BT_2811 Alkyl hydroperoxide reductase subunit F in Bacteroides thetaiotaomicron

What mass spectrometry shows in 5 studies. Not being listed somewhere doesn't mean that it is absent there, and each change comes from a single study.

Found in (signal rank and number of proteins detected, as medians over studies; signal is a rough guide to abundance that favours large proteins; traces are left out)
cultured cells (Bacteroides thetaiotaomicron with Agathobacter rectalis)  rank 740 of 2000 (1 study)
cultured cells  rank 830 of 1900 (3 studies, 460 to 840)

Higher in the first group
whole cells of Bacteroides thetaiotaomicron VPI-5482 | BT1221 (G6PDH) deletion vs wild type | 8.9-fold (n=6)
whole cells of Bacteroides thetaiotaomicron VPI-5482 | rokA (glucokinase) deletion vs wild type | 4.9-fold (n=5)
whole cells of Bacteroides thetaiotaomicron VPI-5482 | rokA deletion in ppGpp0 background vs ppGpp0 alone | 3.8-fold (n=6)

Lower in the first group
total membrane fraction of Bacteroides thetaiotaomicron VPI-5482 cultured anaerobically in rich medium | bamH deletion vs wild type | 1.6-fold (n=3)